Zea mays cinnamyl-alcohol dehydrogenase (ZEAMMB73_Zm00001d024314)

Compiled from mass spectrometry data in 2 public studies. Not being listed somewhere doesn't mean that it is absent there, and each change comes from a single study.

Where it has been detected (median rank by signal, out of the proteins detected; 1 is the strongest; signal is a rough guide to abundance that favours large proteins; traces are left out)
leaf: #640 of 1500 (1 study)

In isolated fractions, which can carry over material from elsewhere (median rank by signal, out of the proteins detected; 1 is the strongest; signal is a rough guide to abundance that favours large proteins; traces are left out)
leaf, depleted of abundant proteins: #260 of 2100 (1 study)

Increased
RuBisCO-depleted leaf extracts of maize inbred B73; drought (10 days) vs well-watered, in inbred B73: 3.1× (n=3)

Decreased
leaves of popcorn maize seedlings of the osmotic-tolerant inbred line 1824-2; PEG osmotic stress vs control in tolerant line: 4.3× (n=3)
leaves of popcorn maize seedlings of the osmotic-sensitive inbred line 1877-3; PEG osmotic stress vs control in sensitive line: 11× (n=3)